Caenorhabditis elegans unc-16, JNK-interacting protein

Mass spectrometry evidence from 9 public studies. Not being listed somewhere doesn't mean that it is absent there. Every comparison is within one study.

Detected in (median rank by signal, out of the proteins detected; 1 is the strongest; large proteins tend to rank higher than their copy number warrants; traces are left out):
young adult; #2000 of 5200 (2 studies, 1800 to 2300)
dauer larva; #1700 of 3100 (1 study)
whole organism; #2500 of 4500 (1 study)
L4 larva; #3300 of 6000 (1 study)
whole animal; #3500 of 6000 (1 study)
whole body; #3500 of 5300 (3 studies, 2900 to 4100)

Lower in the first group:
whole daf-2(e1370) mutant Caenorhabditis elegans larvae | L3 larvae (exiting dauer) vs dauer larvae | 55x (n=3)
insoluble protein aggregates from Caenorhabditis elegans | day 6 vs day 0, wild type | quantified only in wt D0 (n=3)